Ankrd34a (Ankyrin repeat domain-containing protein 34A), Rattus norvegicus

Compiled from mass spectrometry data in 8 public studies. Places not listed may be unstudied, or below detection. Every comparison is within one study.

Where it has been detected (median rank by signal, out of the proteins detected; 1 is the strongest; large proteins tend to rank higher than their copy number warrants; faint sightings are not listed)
lateral septum  no. 2000 of 3800 (1 study)
hippocampus  no. 3200 of 8500 (2 studies, 3200 to 3300)
frontal cortex  no. 3200 of 6700 (1 study)
cerebellar white matter  no. 3000 of 4900 (1 study)
medial prefrontal cortex  no. 2900 of 4500 (1 study)
cerebellum molecular layer  no. 3300 of 5100 (1 study)

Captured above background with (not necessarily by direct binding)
wild-type 14-3-3 pull-down vs K49E mutant 14-3-3 pull-down, both with vehicle — GST-14-3-3 epsilon pull-downs from cortical neuron lysate of embryonic rats — 9.4-fold (n=3)

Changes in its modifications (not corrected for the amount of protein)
S391 phosphorylation (Q5BJT1): myocardial hypertrophy and fibrosis model vs control — rat cardiac cells in an in vitro model of myocardial hypertrophy and fibrosis — 2.1-fold lower (n=3)